**At1g69680 – (thale cress) hypothetical protein in Arabidopsis thaliana**

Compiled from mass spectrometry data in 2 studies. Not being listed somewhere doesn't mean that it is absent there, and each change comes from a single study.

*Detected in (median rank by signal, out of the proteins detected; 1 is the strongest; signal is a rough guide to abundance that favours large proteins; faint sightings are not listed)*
- whole plant — no. 4500 of 8300 (2 studies, 4200 to 4900)

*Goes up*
- nitrogen starvation vs control with nitrogen, in atg5 knockout — Arabidopsis thaliana plants — 2.3-fold (n=4)
- nitrogen starvation vs control with nitrogen, in atg7 knockout — Arabidopsis thaliana plants — 1.8-fold (n=4)